Title: PHKG1 (Phosphorylase kinase) in Gallus gallus [F1P5T2]

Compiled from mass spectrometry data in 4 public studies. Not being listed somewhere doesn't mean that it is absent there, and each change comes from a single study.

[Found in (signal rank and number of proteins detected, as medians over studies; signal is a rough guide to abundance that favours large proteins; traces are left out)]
• liver [#2500 of 5300 (1 study)]
• DT40 cells [#4200 of 6100 (1 study)]

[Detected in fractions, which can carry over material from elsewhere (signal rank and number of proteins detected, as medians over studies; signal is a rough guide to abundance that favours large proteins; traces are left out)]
• pectoralis major muscle, sarcoplasmic reticulum [#320 of 1700 (1 study)]

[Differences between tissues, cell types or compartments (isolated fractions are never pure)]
• migrasomes (collagen) vs cell body [Gallus gallus embryo cells]: 1.5x higher (n=3)